Title: Proteins in pork fermented sausage inoculated with Lactococcus lactis across ripening (1 to 384 of 1922)

Fermented pork sausage was inoculated with a Lactococcus lactis starter strain and supplemented with leucine and alpha-ketoglutaric acid, then sampled over three weeks of ripening. Leucine is the amino-acid precursor of the malty aroma compound 3-methylbutanal, and alpha-ketoglutarate serves as the amino-group acceptor in the bacterial transamination that starts this conversion. The whole sausage matrix was extracted, so pork muscle and fat proteins are measured together with the starter bacterium's proteins.

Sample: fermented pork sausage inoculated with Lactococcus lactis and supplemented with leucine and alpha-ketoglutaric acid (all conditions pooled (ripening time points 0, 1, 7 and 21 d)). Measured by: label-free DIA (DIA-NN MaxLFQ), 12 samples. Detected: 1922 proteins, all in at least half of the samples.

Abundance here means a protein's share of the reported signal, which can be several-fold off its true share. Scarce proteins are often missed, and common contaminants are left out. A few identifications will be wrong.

- ACTA1, Actin, alpha skeletal muscle [P68137] — 260000 ppm
- MYL1, Myosin light chain 1/3, skeletal muscle isoform [A0A8D0VIH6] — 68000 ppm
- TPM1, Tropomyosin alpha-1 chain [P42639] — 54000 ppm
- PKM, Pyruvate kinase [A0A4X1TEM7] — 48000 ppm
- ALDOA, Fructose-bisphosphate aldolase [A0A287B8F3] — 45000 ppm
- TPM2, Tropomyosin 2 [A0A287AN33] — 29000 ppm
- MYL11, Myosin light chain 11 [A0A287A6F0] — 27000 ppm
- ENO3, Beta-enolase [Q1KYT0] — 25000 ppm
- TNNC2, Troponin C, skeletal muscle [P02587] — 23000 ppm
- CA3, Carbonic anhydrase 3 [Q5S1S4] — 20000 ppm
- GAPDH, Glyceraldehyde-3-phosphate dehydrogenase [P00355] — 16000 ppm
- PGAM2, Phosphoglycerate mutase [B5KJG2] — 15000 ppm
- TPM4, Tropomyosin alpha-4 chain [P67937] — 14000 ppm
- TPI1, Triosephosphate isomerase [Q29371] — 13000 ppm
- LDHA, L-lactate dehydrogenase A chain [P00339] — 13000 ppm
- CASQ1, Calsequestrin [A0A4X1VTL1] — 13000 ppm
- ALB, Albumin [P08835] — 11000 ppm
- MYL2, MYL2 [Q8MHY0] — 8900 ppm
- CKM, Creatine kinase M-type [Q5XLD3] — 8100 ppm
- TPM3, Tropomyosin alpha-3 chain [A1XQV4] — 5900 ppm
- AK1, Adenylate kinase isoenzyme 1 [P00571] — 5100 ppm
- PGK1, Phosphoglycerate kinase 1 [Q7SIB7] — 4900 ppm
- PGM1, Phosphoglucomutase-1 [F1S814] — 4700 ppm
- ATP2A1, Calcium-transporting ATPase [A0A480R346] — 4200 ppm
- TNNI2, Troponin I, cardiac muscle [A0A287AGJ6] — 3700 ppm
- MYH4, Myosin-4 [Q9TV62] — 3400 ppm
- CALM1, EF-hand calcium-binding domain-containing protein 11 [A0A287AUG4] — 3300 ppm
- AGL, Glycogen debranching enzyme [A0A4X1TS17] — 3300 ppm
- TNNC1, Troponin C, slow skeletal and cardiac muscles [P63317] — 3100 ppm
- CKMT2, Creatine kinase S-type, mitochondrial [Q2HYU1] — 3100 ppm
- A0A8W4F8U6, Ig-like domain-containing protein — 3000 ppm
- MYL3, Myosin light chain 3 [F1SNW4] — 2900 ppm
- PRDX2, Peroxiredoxin-2 [P52552] — 2800 ppm
- MYH13, Myosin heavy chain 13 [F1SS66] — 2800 ppm
- ATP2A2, Sarcoplasmic/endoplasmic reticulum calcium ATPase 2 [P11607] — 2700 ppm
- ACTN3, Actinin alpha 3 [F1RU49] — 2700 ppm
- TNNT3, Troponin T, fast skeletal muscle [Q75NG9] — 2600 ppm
- ALDOC, Fructose-bisphosphate aldolase [A0A286ZWI1] — 2400 ppm
- PARK7, protein deglycase [A0A4X1W9T4] — 2300 ppm
- A0A8W4F6P2, Ig-like domain-containing protein — 2100 ppm
- MYH2, Myosin-2 [Q9TV63] — 1900 ppm
- MYBPC2, Myosin-binding protein C, fast-type [F1RH19] — 1900 ppm
- MDH1, Malate dehydrogenase, cytoplasmic [P11708] — 1900 ppm
- MYOM1, Myomesin-1 [A0A5K1VE56] — 1900 ppm
- BIN1, Bridging integrator 1 [A0A286ZWH1] — 1800 ppm
- ACTB, Actin, cytoplasmic 1 [Q6QAQ1] — 1600 ppm
- A0A8W4FKJ9, Ig-like domain-containing protein — 1600 ppm
- FABP4, Fatty acid-binding protein, adipocyte [O97788] — 1600 ppm
- DCTN2, Dynactin subunit 2 [A0A5G2QD80] — 1500 ppm
- CAPZA2, F-actin-capping protein subunit alpha-2 [Q29221] — 1500 ppm
- PEBP1, Phosphatidylethanolamine-binding protein 1 [A0A4X1TTH9] — 1500 ppm
- MYOM2, Myomesin 2 [A0A287A887] — 1500 ppm
- HSPA6, Heat shock 70 kDa protein 6 [Q04967] — 1400 ppm
- HBB, Hemoglobin subunit beta [P02067] — 1400 ppm
- DDB1, DNA damage-binding protein 1 [F1RIE2] — 1300 ppm
- TF, Serotransferrin [P09571] — 1300 ppm
- FBP2, Fructose-1,6-bisphosphatase isozyme 2 [A0A287AY74] — 1200 ppm
- LOC100125542, Ig-like domain-containing protein [A0A8W4FC14] — 1200 ppm
- MYL6B, Myosin light chain 6B [A0A4X1W943] — 1200 ppm
- HSPA8, Heat shock protein family A (Hsp70) member 8 [A0A286ZWK2] — 1200 ppm
- PVALB, Parvalbumin [A0A287ALJ2] — 1100 ppm
- MYH7, Myosin-7 [P79293] — 1000 ppm
- GLO1, Lactoylglutathione lyase [A0A8D0PDF1] — 940 ppm
- MYH1, Myosin-1 [Q9TV61] — 900 ppm
- SOD1, Superoxide dismutase [Cu-Zn] [P04178] — 840 ppm
- ALDH2, Aldehyde dehydrogenase, mitochondrial [Q2XQV4] — 820 ppm
- YWHAE, 14-3-3 protein epsilon [A0A287A2R9] — 810 ppm
- P01846, Ig lambda chain C region — 800 ppm
- GPD1, Glycerol-3-phosphate dehydrogenase [A0A4X1WCQ0] — 790 ppm
- CAPZB, F-actin-capping protein subunit beta [A0PFK7] — 780 ppm
- LUM, Lumican [F1SQ09] — 770 ppm
- MDH2, Malate dehydrogenase, mitochondrial [P00346] — 770 ppm
- A0A8W4F8D3, Ig-like domain-containing protein — 740 ppm
- PRDX6, Peroxiredoxin-6 [Q9TSX9] — 730 ppm
- TNNT1, Troponin T, slow skeletal muscle [Q75ZZ6] — 670 ppm
- COL1A1, Collagen alpha-1(I) chain preproprotein [A0A287A1S6] — 660 ppm
- ACTG2, Actin gamma 2, smooth muscle [A0A4X1W7T1] — 650 ppm
- VPS35L, VPS35 endosomal protein-sorting factor-like [I3L667] — 640 ppm
- ALDH9A1, 4-trimethylaminobutyraldehyde dehydrogenase [Q29228] — 620 ppm
- MYH8, Myosin heavy chain 8 [A0A5G2QLY9] — 610 ppm
- H1-2, Histone H2B [A0A8W4FCQ5] — 610 ppm
- FBP1, Fructose-1,6-bisphosphatase 1 [P00636] — 600 ppm
- ENO1, phosphopyruvate hydratase [A0A480WPU1] — 600 ppm
- A0A4X1UAF0, Uncharacterized protein — 560 ppm
- HPX, Hemopexin [P50828] — 540 ppm
- A0A5G2QM05, Ig-like domain-containing protein — 540 ppm
- PRDX3, Thioredoxin-dependent peroxide reductase, mitochondrial [A0A5G2QKD9] — 530 ppm
- A1BG, Alpha-1-B glycoprotein [A0A286ZUY9] — 520 ppm
- SRL, Sarcalumenin [F1RK48] — 510 ppm
- GPI, Glucose-6-phosphate isomerase [P08059] — 500 ppm
- NAXE, NAD(P)H-hydrate epimerase [Q0PIT9] — 500 ppm
- TRDN, Triadin [A0A5G2R3M0] — 490 ppm
- DCN, Decorin [Q9XSD9] — 470 ppm
- TNNI1, Troponin I, cardiac muscle [A0A286ZI93] — 470 ppm
- HSPE1, 10 kDa heat shock protein, mitochondrial [A0A8W4FL80] — 470 ppm
- PYGM, Alpha-1,4 glucan phosphorylase [F1RQQ8] — 470 ppm
- ORM1, Alpha-1-acid glycoprotein [F1SN68] — 460 ppm
- A0A286ZV66, Ig-like domain-containing protein — 450 ppm
- IDH3A, Isocitrate dehydrogenase [NAD] subunit alpha, mitochondrial [P56471] — 450 ppm
- ENO2, phosphopyruvate hydratase [A0A287ANH6] — 450 ppm
- GOT1, Aspartate aminotransferase, cytoplasmic [P00503] — 450 ppm
- COL6A3, Collagen alpha-3(VI) chain [A0A286ZVG7] — 440 ppm
- FABP3, Fatty acid-binding protein, heart [O02772] — 420 ppm
- ACTN2, F-actin cross-linking protein [F1RHL9] — 420 ppm
- H2AC11, Histone H2A [A0A287B0L6] — 410 ppm
- TMOD4, Tropomodulin 4 [A0A286ZL64] — 410 ppm
- RTN3, Reticulon [A0A8W4FJV6] — 400 ppm
- VAPA, Vesicle-associated membrane protein-associated protein A [A0A287AC42] — 400 ppm
- MB, Myoglobin [P02189] — 390 ppm
- ATP5F1D, ATP synthase F(1) complex subunit delta, mitochondrial [A0A286ZYL7] — 380 ppm
- GLUD1, Glutamate dehydrogenase 1, mitochondrial [P42174] — 370 ppm
- PSMB8, Proteasome subunit beta [A5D9J4] — 370 ppm
- PSMA7, Proteasome subunit alpha type [A0A287AT18] — 360 ppm
- STIP1, Stress-induced-phosphoprotein 1 [A0A8D1BZZ1] — 360 ppm
- KRT18, Keratin 18 [A0A5G2RBD3] — 350 ppm
- PFKM, ATP-dependent 6-phosphofructokinase, muscle type [Q2HYU2] — 350 ppm
- LDB3, LIM domain binding 3 [A0A287B9Z6] — 350 ppm
- FLNC, Filamin C [A0A5G2QRW9] — 340 ppm
- A0A287A4Y3, Ig-like domain-containing protein — 330 ppm
- ANXA5, Annexin [F2Z5C1] — 330 ppm
- MYBPC1, Myosin-binding protein C, slow-type [A0A287BGX8] — 320 ppm
- DBI, Acyl-CoA-binding protein [P12026] — 320 ppm
- TXN, Thioredoxin [P82460] — 320 ppm
- PDLIM5, PDZ and LIM domain 5 [A0A287A1G4] — 310 ppm
- YWHAG, 14-3-3 domain-containing protein [F2Z4Z1] — 310 ppm
- VAPB, Vesicle-associated membrane protein-associated protein B [A5GFS8] — 310 ppm
- KLHL41, Kelch-like protein 41 [A0A287AIE4] — 310 ppm
- ATP5F1B, ATP synthase subunit beta [F1SLA0] — 310 ppm
- AKR1B1, Aldo-keto reductase family 1 member B1 [P80276] — 300 ppm
- LGALS1, Galectin-1 [Q49I35] — 300 ppm
- DLD, Dihydrolipoyl dehydrogenase, mitochondrial [P09623] — 300 ppm
- LAMC1, Laminin subunit gamma-1 [F1S663] — 300 ppm
- ANXA6, Annexin [A0A5G2RBI3] — 290 ppm
- HSPA1B, Heat shock 70 kDa protein 1B [Q6S4N2] — 290 ppm
- ESD, S-formylglutathione hydrolase [Q9GJT2] — 280 ppm
- OBSCN, non-specific serine/threonine protein kinase [A0A5G2QZ79] — 280 ppm
- PKLR, Pyruvate kinase [A0A286ZYV7] — 280 ppm
- IMPA1, Inositol monophosphatase 1 [O77591] — 270 ppm
- CRAT, Carnitine O-acetyltransferase [A0A286ZRC3] — 270 ppm
- CALR, Calreticulin [P28491] — 270 ppm
- ANXA2, Annexin A2 [P19620] — 270 ppm
- VIM, Vimentin [P02543] — 270 ppm
- ACADM, Medium-chain specific acyl-CoA dehydrogenase, mitochondrial [P41367] — 260 ppm
- PRDX1, Peroxiredoxin-1 [A0A286ZND5] — 260 ppm
- PSMA4, Proteasome subunit alpha type [A0A4X1UWZ5] — 260 ppm
- PSMB6, Proteasome subunit beta [F1RFV5] — 250 ppm
- PRDX4, thioredoxin-dependent peroxiredoxin [F1SQ01] — 250 ppm
- PECAM1, Platelet endothelial cell adhesion molecule [Q95242] — 240 ppm
- BLVRB, Flavin reductase (NADPH) [I3LQH7] — 240 ppm
- P62802, Histone H4 — 240 ppm
- DECR1, 2,4-dienoyl-CoA reductase [(3E)-enoyl-CoA-producing], mitochondrial [A0A5G2R5W7] — 240 ppm
- PLEC, Plectin [A0A287A8C7] — 230 ppm
- DES, Desmin [P02540] — 230 ppm
- UQCRC1, Cytochrome b-c1 complex subunit 1, mitochondrial [A0A287A558] — 230 ppm
- P4HB, Protein disulfide-isomerase [A0A5G2QN66] — 220 ppm
- EIF5A, Translation elongation factor IF5A C-terminal domain-containing protein [A0A286ZJP7] — 220 ppm
- RAB7A, Ras-related protein Rab-7a [F1SPG0] — 220 ppm
- COL1A2, Collagen type I alpha 2 chain [A0A8W4FM91] — 220 ppm
- PSMA1, Proteasome subunit alpha type [A0A5G2QI19] — 220 ppm
- A0A075B7I5, Ig-like domain-containing protein — 220 ppm
- GUSB, Beta-glucuronidase [Q4FAT7] — 220 ppm
- PSMA3, Proteasome subunit alpha type [A0A5G2R2Y1] — 220 ppm
- PDLIM7, PDZ and LIM domain 7 [A0A287AZ96] — 210 ppm
- MYLK2, Myosin light chain kinase 2 [A0A8W4FP96] — 210 ppm
- GRHPR, Glyoxylate reductase/hydroxypyruvate reductase [F1ST73] — 210 ppm
- A2M, Alpha-2-macroglobulin [A0A5G2Q8I9] — 210 ppm
- ATOX1, Copper transport protein ATOX1 [D0G0C7] — 200 ppm
- A0A8W4FKS4, Ig-like domain-containing protein — 200 ppm
- PSMA6, Proteasome subunit alpha type [F2Z5N0] — 200 ppm
- RTN2, Reticulon [A0A8D1UMM2] — 200 ppm
- NME2, Nucleoside diphosphate kinase B [Q2EN76] — 200 ppm
- ACTN1, Actinin alpha 1 [A0A8W4FMI4] — 200 ppm
- ME1, NADP-dependent malic enzyme [Q29558] — 200 ppm
- ADIPOQ, Adiponectin, C1Q and collagen domain containing [A0A287AHI7] — 200 ppm
- GC, Vitamin D-binding protein [A0A287AHK1] — 190 ppm
- PSMA5, Proteasome subunit alpha type [F2Z5K2] — 190 ppm
- NACA, NAC-A/B domain-containing protein [A0A5G2R5U8] — 190 ppm
- HP, Haptoglobin [Q8SPS7] — 190 ppm
- VCP, Transitional endoplasmic reticulum ATPase [P03974] — 190 ppm
- APOA1, Apolipoprotein A-I [P18648] — 190 ppm
- TALDO1, Transaldolase [Q29593] — 180 ppm
- HSPA5, Endoplasmic reticulum chaperone BIP [A0A287BIL8] — 180 ppm
- ACAT1, Acetyl-CoA acetyltransferase, mitochondrial [I3LP02] — 180 ppm
- BAG3, BAG cochaperone 3 [A0ABB5UNQ4] — 180 ppm
- LOC106510200, Glutathione S-transferase [A0A5G2R4D9] — 180 ppm
- GSN, Gelsolin [P20305] — 180 ppm
- GSTP1, Glutathione S-transferase P [P80031] — 180 ppm
- BANF1, Barrier-to-autointegration factor [F1RU33] — 180 ppm
- CACNA2D1, Calcium voltage-gated channel auxiliary subunit alpha2delta 1 [A0A287BIN3] — 180 ppm
- PSMB7, Proteasome subunit beta type-7 [A1XQU1] — 170 ppm
- HIBADH, 3-hydroxyisobutyrate dehydrogenase, mitochondrial [F1SHU0] — 170 ppm
- CAT, Catalase [O62839] — 170 ppm
- CMYA5, Cardiomyopathy-associated protein 5 [A0A286ZYS8] — 170 ppm
- NEB, Nebulin [A0A287B5G8] — 170 ppm
- HSPA9, Stress-70 protein, mitochondrial [A0A287ADJ2] — 170 ppm
- HSPD1, 60 kDa heat shock protein, mitochondrial [A0A4X1VDY5] — 170 ppm
- FABP5, Fatty acid binding protein 5 [F6PVY0] — 170 ppm
- AHNAK, Uncharacterized protein [A0ABB5UP96] — 170 ppm
- PDLIM3, PDZ and LIM domain protein 3 [Q6QGC0] — 170 ppm
- SH3BGR, SH3 domain binding glutamate rich protein [A0A286ZM34] — 170 ppm
- PPP1R1A, Protein phosphatase 1 regulatory subunit 1A [A0A5G2R0B0] — 170 ppm
- MACROD1, Mono-ADP ribosylhydrolase 1 [A0A480XNH5] — 160 ppm
- CS, Citrate synthase, mitochondrial [P00889] — 160 ppm
- HBA, Hemoglobin subunit alpha [P01965] — 160 ppm
- CFL2, Cofilin-2 [Q5G6V9] — 160 ppm
- MYBPH, Myosin-binding protein H [A0A8W4FMQ1] — 160 ppm
- CACNG1, Voltage-dependent calcium channel gamma-1 subunit [Q2MJQ7] — 160 ppm
- SLMAP, Sarcolemmal membrane-associated protein [A0A287AKQ1] — 160 ppm
- A0A8W4FF43, Ig-like domain-containing protein — 150 ppm
- NES, Nestin [I3LNY6] — 150 ppm
- ACY1, Aminoacylase-1 [P37111] — 150 ppm
- IGHM, Ig mu chain C region [A0A287ALC1] — 150 ppm
- SYNM, Synemin [A0A287B600] — 150 ppm
- YWHAZ, 14-3-3 protein zeta/delta [A0A480PLY3] — 150 ppm
- EIF6, Eukaryotic translation initiation factor 6 [A0A5G2R117] — 150 ppm
- LAMA2, Laminin subunit alpha-2 [A0A287A502] — 150 ppm
- CZIB, CXXC motif containing zinc binding protein [A0A8W4FDE9] — 150 ppm
- GYG1, glycogenin glucosyltransferase [A0A286ZUI9] — 150 ppm
- H3-3A, Histone H3.3 [Q71LE2] — 150 ppm
- UQCRC2, Cytochrome b-c1 complex subunit 2, mitochondrial [A0A5G2REY8] — 150 ppm
- ALDH7A1, Alpha-aminoadipic semialdehyde dehydrogenase [A0A287ADK3] — 150 ppm
- TRIM72, Tripartite motif-containing protein 72 [A0A480QW05] — 140 ppm
- DLST, Dihydrolipoyllysine-residue succinyltransferase component of 2-oxoglutarate dehydrogenase complex, mitochondrial [Q9N0F1] — 140 ppm
- A0A5G2QXT5, Ig-like domain-containing protein — 140 ppm
- CALU, Calumenin [A0A8D0QQ23] — 140 ppm
- MYOT, Myotilin [A0A287AJY7] — 140 ppm
- PSMB2, Proteasome subunit beta [A0A4X1VZE2] — 140 ppm
- HSP90AA1, Heat shock protein HSP 90-alpha [O02705] — 140 ppm
- GOT2, Aspartate aminotransferase, mitochondrial [P00506] — 140 ppm
- GDI2, Rab GDP dissociation inhibitor beta [Q6Q7J2] — 140 ppm
- A0A8D2BHE8, Uncharacterized protein — 140 ppm
- HK1, hexokinase [A0A287A1G6] — 130 ppm
- SLC25A4, ADP/ATP translocase [A0A286ZIE8] — 130 ppm
- COL6A1, Collagen alpha-1(VI) chain [I3LS72] — 130 ppm
- ANP32B, Acidic leucine-rich nuclear phosphoprotein 32 family member [A0A287A8X8] — 130 ppm
- SOD2, Superoxide dismutase [Mn], mitochondrial [P28768] — 130 ppm
- EEF1A2, Elongation factor 1-alpha [A0A5G2QNU4] — 130 ppm
- MTPN, Myotrophin [K9IVW4] — 130 ppm
- ATP5F1A, ATP synthase F(1) complex subunit alpha, mitochondrial [P80021] — 120 ppm
- GMPR, GMP reductase [F1RUJ4] — 120 ppm
- LOC100520329, Amine oxidase [A0A286ZI83] — 120 ppm
- ACYP2, Acylphosphatase-2 [P00819] — 120 ppm
- IDH2, Isocitrate dehydrogenase [NADP], mitochondrial [P33198] — 120 ppm
- CDH13, Cadherin-13 [A0A5G2QF74] — 120 ppm
- PRELP, Prolargin [F1S6B4] — 120 ppm
- COL6A2, Collagen alpha-2(VI) chain [I3LQ84] — 120 ppm
- MIF, Macrophage migration inhibitory factor [P80928] — 120 ppm
- RACGAP1, Rac GTPase-activating protein 1 [A0A287AYU2] — 120 ppm
- FKBP1A, peptidylprolyl isomerase [Q2VTP6] — 120 ppm
- EEF2, Elongation factor 2 [A0A4X1VS57] — 120 ppm
- AHSG, Alpha-2-HS-glycoprotein [P29700] — 120 ppm
- ST13, ST13 Hsp70 interacting protein [A0A287B8B1] — 120 ppm
- APEH, Acylamino-acid-releasing enzyme [P19205] — 110 ppm
- PCYOX1, Prenylcysteine oxidase 1 [I3L9F5] — 110 ppm
- HSPG2, Basement membrane-specific heparan sulfate proteoglycan core protein [A0A286ZHV7] — 110 ppm
- CLIP1, CAP-Gly domain containing linker protein 1 [F1REW5] — 110 ppm
- PPP3R1, Protein phosphatase 3 regulatory subunit B, alpha [A0A4X1WA18] — 110 ppm
- RAD23B, UV excision repair protein RAD23 [A0A8W4FJS5] — 110 ppm
- LAMB1, Laminin subunit beta-1 [A0A5G2QKZ6] — 110 ppm
- FKBP3, peptidylprolyl isomerase [I3LR51] — 110 ppm
- HRC, Histidine rich calcium binding protein [A0A5G2QRX8] — 110 ppm
- BLMH, Bleomycin hydrolase [F1RN71] — 110 ppm
- SYNPO2, Synaptopodin-2 [A0A287AUH9] — 110 ppm
- ACTBL2, Actin beta like 2 [A0A287A4R1] — 110 ppm
- COL15A1, Collagen type XV alpha 1 chain [A0A287AFT5] — 110 ppm
- BCAM, Basal cell adhesion molecule [A0A5G2QRV6] — 110 ppm
- PSMB4, Proteasome subunit beta [A0A287B088] — 110 ppm
- UBC/UBA52, Polyubiquitin-C [P0CG68] — 110 ppm
- A0A286ZNH2, Glutathione S-transferase — 110 ppm
- SEC61B, Protein transport protein Sec61 subunit beta [A0A4X1SH59] — 110 ppm
- ASPH, Aspartate beta-hydroxylase [A0A5G2REF2] — 100 ppm
- ANP32A, Acidic leucine-rich nuclear phosphoprotein 32 family member [A0A8D1TT21] — 100 ppm
- FDPS, Farnesyl pyrophosphate synthase [A0A287AWX3] — 100 ppm
- OGN, Mimecan [A0A0H5ANC0] — 100 ppm
- LDHB, L-lactate dehydrogenase B chain [P00336] — 100 ppm
- SPR, Sepiapterin reductase [A0A480ZCU6] — 100 ppm
- MAP4, Microtubule-associated protein [A0A286ZXD9] — 100 ppm
- COL14A1, Collagen alpha-1(XIV) chain [A0A480I6I0] — 100 ppm
- IGFN1, Immunoglobulin-like and fibronectin type III domain-containing protein 1 [I3LUI1] — 100 ppm
- PPP1R3A, Protein phosphatase 1 regulatory subunit 3A [F1SJC2] — 100 ppm
- VCL, Vinculin [P26234] — 100 ppm
- ACTN4, Actinin alpha 4 [F1RI39] — 100 ppm
- THY1, Thy-1 membrane glycoprotein [A0A287B2P9] — 99 ppm
- C1QBP, Complement component 1 Q subcomponent-binding protein, mitochondrial [A0A0D5BWD2] — 99 ppm
- RTN4, Reticulon [Q6IM70] — 99 ppm
- ECHS1, Enoyl-CoA hydratase, mitochondrial [A0A287AA21] — 99 ppm
- PCMT1, Protein-L-isoaspartate(D-aspartate) O-methyltransferase [P80895] — 98 ppm
- UFD1, Ubiquitin recognition factor in ER-associated degradation protein 1 [A0A286ZRI2] — 97 ppm
- MYL6, Myosin light polypeptide 6 [P60662] — 97 ppm
- ACADL, Long-chain specific acyl-CoA dehydrogenase, mitochondrial [P79274] — 97 ppm
- PSMB1, Proteasome subunit beta [A0A287BPP9] — 96 ppm
- A0A075B7I6, Ig-like domain-containing protein — 96 ppm
- COL3A1, Collagen type III alpha 1 chain [A0A286ZQ85] — 96 ppm
- LOC396685, Serpin domain-containing protein [F1SCD0] — 95 ppm
- HSPB1, Heat shock protein beta-1 [Q5S1U1] — 95 ppm
- MYOZ1, Myozenin-1 [Q4PS85] — 94 ppm
- ANXA4, Annexin A4 [P08132] — 94 ppm
- CP, Ceruloplasmin [A0A287A718] — 93 ppm
- CUTA, Protein CutA [A0A287BCM2] — 92 ppm
- CA2, Carbonic anhydrase [F1RXC2] — 91 ppm
- A0A287A0X6, Laminin G domain-containing protein — 91 ppm
- ATP5PD, ATP synthase peripheral stalk subunit d, mitochondrial [A0A4X1V3L8] — 91 ppm
- SYPL2, Synaptophysin like 2 [A0A287AXS3] — 91 ppm
- GSTO1, Glutathione S-transferase omega-1 [Q9N1F5] — 90 ppm
- GAA, Lysosomal alpha-glucosidase [F1RZ82] — 90 ppm
- MYPN, Myopalladin [A0A287ATM4] — 90 ppm
- ALDH4A1, Multifunctional fusion protein [A0A8W4FR13] — 90 ppm
- APIP, Methylthioribulose-1-phosphate dehydratase [A0A5G2R267] — 90 ppm
- ANXA11, Annexin [F1S2E2] — 89 ppm
- HOOK3, Protein Hook homolog 3 [A0A287AUQ4] — 89 ppm
- PSMA2, Proteasome subunit alpha type-2 [A0A5G2QZH5] — 89 ppm
- COX4I1, Cytochrome c oxidase subunit 4 isoform 1, mitochondrial [Q95283] — 88 ppm
- LOC100522130, Fumarylacetoacetase-like C-terminal domain-containing protein [A0A287AAP0] — 88 ppm
- DPP3, Dipeptidyl peptidase 3 [A0A5G2RLJ6] — 87 ppm
- BPGM, Phosphoglycerate mutase [A0A286ZQ31] — 86 ppm
- CYLD, Ubiquitin carboxyl-terminal hydrolase CYLD [A0A287ACG0] — 85 ppm
- IGF2R, Cation-independent mannose-6-phosphate receptor [A0A5G2R1Q1] — 84 ppm
- PFDN2, Prefoldin subunit 2 [F1S192] — 84 ppm
- SETD7, Histone-lysine N-methyltransferase SETD7 [A0A286ZVH9] — 84 ppm
- RAD23A, UV excision repair protein RAD23 [A0A287ARC6] — 83 ppm
- TBCA, Tubulin-specific chaperone A [F1S2G3] — 83 ppm
- F2, Prothrombin [Q19AZ8] — 83 ppm
- PITPNA, Phosphatidylinositol transfer protein alpha isoform [A0A5G2R815] — 82 ppm
- NNT, NAD(P) transhydrogenase, mitochondrial [A0A287B1U9] — 82 ppm
- ATP1A1, Sodium/potassium-transporting ATPase subunit alpha-1 [P05024] — 81 ppm
- SELENBP1, Methanethiol oxidase [A0A286ZTB0] — 81 ppm
- S100A6, Protein S100-A6 [Q2EN75] — 81 ppm
- SLC25A3, Solute carrier family 25 member 3 [A0A287BGP7] — 79 ppm
- PPP3CA, Serine/threonine-protein phosphatase [Q95MZ3] — 79 ppm
- BDH2, Dehydrogenase/reductase SDR family member 6 [A0A286ZSA7] — 77 ppm
- ACP1, Low molecular weight phosphotyrosine protein phosphatase [P81693] — 77 ppm
- PREP, Prolyl endopeptidase [P23687] — 77 ppm
- TST, Sulfurtransferase [A0A287BPT5] — 76 ppm
- PPP1CB, Serine/threonine-protein phosphatase PP1-beta catalytic subunit [P61292] — 75 ppm
- CAV1, Caveolin-1 [Q6RVA9] — 75 ppm
- GPS1, COP9 signalosome complex subunit 1 [A0A287AAK1] — 74 ppm
- AIMP1, Aminoacyl tRNA synthetase complex interacting multifunctional protein 1 [A0A287AKA2] — 74 ppm
- ERP29, Endoplasmic reticulum resident protein 29 [F1RJM2] — 74 ppm
- PFDN1, Prefoldin subunit 1 [A0A287BED1] — 74 ppm
- S100A10, Protein S100-A10 [P04163] — 73 ppm
- PDIA4, Protein disulfide-isomerase A4 [A0A8W4F7L2] — 73 ppm
- ACO2, Aconitate hydratase, mitochondrial [P16276] — 72 ppm
- RCN1, Reticulocalbin-1 [F1SGP8] — 72 ppm
- FBN1, Fibrillin-1 [Q9TV36] — 72 ppm
- TMOD1, Tropomodulin-1 [A0A4X1UDZ5] — 72 ppm
- FLNA, Filamin A [A0A286ZXU2] — 72 ppm
- TMEM109, Transmembrane protein 109 [F1RIA7] — 71 ppm
- CACNB1, Voltage-dependent L-type calcium channel subunit beta-1 [A0A287ANW2] — 71 ppm
- DLAT, Dihydrolipoamide acetyltransferase component of pyruvate dehydrogenase complex [A0A5G2QIE6] — 71 ppm
- ADI1, Acireductone dioxygenase [I3LEI8] — 71 ppm
- CAPN1, Calpain-1 catalytic subunit [P35750] — 70 ppm
- SERPINF1, Serpin family F member 1 [A0A287AYJ8] — 70 ppm
- PTMS, Parathymosin [A0A287B883] — 70 ppm
- UBE2V2, Ubiquitin conjugating enzyme E2 V2 [A0A5G2QHC8] — 70 ppm
- HAGH, Hydroxyacylglutathione hydrolase, mitochondrial [A0A287AZ17] — 70 ppm
- RPSA, Small ribosomal subunit protein uS2 [Q4GWZ2] — 69 ppm
- TRAP1, Heat shock protein 75 kDa, mitochondrial [A0A286ZLB1] — 69 ppm
- FGB, Fibrinogen beta chain [A0A8D1GA86] — 69 ppm
- PPP1R2, Protein phosphatase inhibitor 2 [A0A287AX77] — 68 ppm
- IDH1, Isocitrate dehydrogenase [A0A287A8M1] — 68 ppm
- TPT1, Translationally-controlled tumor protein [P61288] — 68 ppm
- PSAP, Prosaposin [A0A286ZVG0] — 68 ppm
- UBE2V1, Ubiquitin conjugating enzyme E2 V1 [A0A287BSL7] — 68 ppm
- EEF1B, Elongation factor 1-beta [P29412] — 68 ppm
- CSTB, Cystatin-B [Q29290] — 67 ppm
- NID1, Nidogen 1 [A0A287BMX9] — 67 ppm
- ASPA, Aspartoacylase [B1PK17] — 67 ppm
- EPRS1, Bifunctional glutamate/proline--tRNA ligase [A0A286ZQW0] — 67 ppm
- BCAT2, Branched-chain-amino-acid aminotransferase, mitochondrial [F1RL80] — 66 ppm
- CMBL, Carboxymethylenebutenolidase homolog [A0A287A6V9] — 66 ppm
- FLNB, Filamin B [A0A4X1VEC8] — 65 ppm
- LOC100157017, Glyoxylate reductase/hydroxypyruvate reductase [A0A287A5X0] — 65 ppm
- DCXR, L-xylulose reductase [A0A286ZQ44] — 65 ppm
- MYOZ2, Calsarcin 1 [Q1AG08] — 65 ppm
- MYL9, Myosin regulatory light polypeptide 9 [P29269] — 65 ppm
- JSRP1, Junctional sarcoplasmic reticulum protein 1 [A0A8D1E655] — 65 ppm
- CISD1, Iron-binding zinc finger CDGSH type domain-containing protein [A0A5G2R3A4] — 65 ppm
- CES1, Carboxylic ester hydrolase [A0A5G2QHX2] — 64 ppm
- ABHD14B, Putative protein-lysine deacylase ABHD14B [A0A287A5T1] — 64 ppm
- SKP1, S-phase kinase-associated protein 1 [A0A287ARU4] — 64 ppm
- FGA, Fibrinogen alpha chain [A0A8W4FAS4] — 64 ppm
- MBLAC1, Metallo-beta-lactamase domain-containing protein 1 [A0A5G2R1J3] — 64 ppm
- NID2, Nidogen-2 [A0A8W4FJT4] — 63 ppm
- HSPA4, Heat shock 70 kDa protein 4 [F1RI15] — 63 ppm

Pork skeletal-muscle proteins dominate. Myofibrillar proteins (skeletal alpha-actin, myosin light chains, tropomyosins, troponins) and glycolytic enzymes such as pyruvate kinase, aldolase, beta-enolase and GAPDH lead the list, as expected for fast-twitch meat. Albumin and immunoglobulin-like proteins come from residual blood, adipocyte fatty-acid-binding protein reflects added fat, and bacterial proteins make up only a small share of the identifications. The 12 samples come from just three fermentation batches, each sampled at four ripening times, so they are not 12 independent replicates.